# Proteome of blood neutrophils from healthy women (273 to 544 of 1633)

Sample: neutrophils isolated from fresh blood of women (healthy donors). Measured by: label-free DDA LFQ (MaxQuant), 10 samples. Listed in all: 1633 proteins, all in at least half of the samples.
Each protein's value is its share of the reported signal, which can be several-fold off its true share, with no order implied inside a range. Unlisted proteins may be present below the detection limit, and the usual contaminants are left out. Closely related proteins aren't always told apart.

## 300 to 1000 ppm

ANPEP
APOBR
HNRNPU
IDH1
MYO1F
PTPN6

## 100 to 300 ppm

ACLY
ACSL1
ACTR1A
ADD3
ADGRE5
AGTRAP
AHCY
AHSG
AK2
ALDOC
AMPD3
ANP32B
ANP32E
ANXA7
AP1B1
AP1G1
AP2M1
APBB1IP
APEX1
APOB
APOC3
APOD
APRT
ARHGAP1
ARHGAP25
ARHGAP45
ARHGAP9
ARHGEF1
ATP2A3
ATP5F1B
ATP6V1A
ATP6V1E1
ATP6V1G1
BASP1
BLVRB
C3
C5AR1
CAB39
CAPNS1
CAPZA2
CAST
CBX3
CCT2
CCT4
CCT6A
CCT8
CD300A
CD44
CD47
CD93
CDC37
CDK3
CFD
CFP
CHIT1
CLTA
CLU
CNN2
COPB2
CORO7
COX4I1
CPNE1
CPPED1
CRLF3
CS
CSE1L
CTSA
CTSS
CTSZ
CYFIP2
CYP4F3/CYP4F2
DBNL
DDT/DDTL
DDX39B
DIAPH1
DNM2
DYNC1H1
DYSF
EEF2
EIF4A1
ELMO1
ELOB
ERO1A
ERP29
ERP44
ESD
EZR
FABP5
FGR
FLOT2
FMNL1
GANAB
GBE1
GDI1
GGH
GNAI3/GNAI1
GNB2
GRK2
GSS
GUSB
GYS1
H1-4
HADHA
HBA1
HCK
HINT1
HLA-C
HMGN1
HNRNPH1
HNRNPL
HNRNPUL1
HPRT1
HS1BP3
HSPA4
HSPD1
HSPE1
HVCN1
IDH2
IGHA1/IGHA2
INPP5D
IPO9
IQGAP2
KDELR2/KDELR1
KHDRBS1
KPNB1
LAMP1
LBR
LGALS3
LILRB2
LPCAT2
LTB4R
LYN
MAPK1
MAPK14
MAPRE1
MARCKS
MCEMP1
MDH2
ME2
MGAM
MIF
MOB3A
MS4A3
MSRA
MVP
MYDGF
NAGK
NAPRT
NBEAL2
NCL
NME2
NPM1
NQO2
OLR1
ORM1
PACSIN2
PADI2
PAK2
PCBP1
PCMT1
PDCD6
PDCD6IP
PDIA6
PEBP1
PFKL
PGM2
PHPT1
PLAUR
PLEC
PLEK
PLIN3
PLSCR1
PPP2CA
PRDX1
PRDX3
PREP
PRKACA/PRKACB
PRKAR1A
PRKCB
PRKCD
PRKCSH
PSMA1
PSMA2
PSMA3
PSMA4
PSMA5
PSMA6
PSMA7
PSMB1
PSMB4
PSMB8
PSMD2
PSME2
PTPRJ
QSOX1
RAB14
RAB21
RAB2A
RAB44
RAB5B
RAB8A
RALB
RANBP1
RAP1A
RBMX
RCSD1
REEP5
RNPEP
RPL5
RPN1
RPS16
SEPTIN6
SEPTIN7
SERPINB6
SET/SETSIP
SF3A3
SFPQ
SIRPA
SLC25A5
SMC1A
SNX27
SOD1
SORL1
SPCS1
SPTBN1
SRP14
SRP9
SRSF1
SRSF2
STAT5B/STAT5A
STIP1
STK10
STK4
STX3
STXBP2
SUB1
SUN2
SUPT6H
SYK
SYNE1
TAF15
TAGLN2
TMA7
TMED2
TNFAIP8
TNFRSF10C
TOR1AIP1
TPP1
TSN
TUBA4A
TUFM
TWF2
UBE2L3/UBE2L5
UBE2N/UBE2NL
UNC13D
VAT1
VCP
VDAC3
VPS35
VPS4B
VSIR
WARS1
WAS
XRCC5
XRCC6
YWHAQ